**Prss32 (Protease, serine 32), Mus musculus**

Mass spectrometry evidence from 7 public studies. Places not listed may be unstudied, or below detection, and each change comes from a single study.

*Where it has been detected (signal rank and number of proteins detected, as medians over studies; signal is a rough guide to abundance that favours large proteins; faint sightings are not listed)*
- intestinal epithelial cells  no. 970 of 7300 (1 study)
- distal colon  no. 2000 of 6000 (1 study)
- small intestine epithelium  no. 1900 of 4900 (1 study)
- proximal colon  no. 2200 of 5900 (1 study)
- colon  no. 2300 of 6100 (2 studies, 2200 to 2500)
- ileum  no. 3000 of 6100 (1 study)
- intestine  no. 3800 of 7800 (2 studies, 3500 to 4000)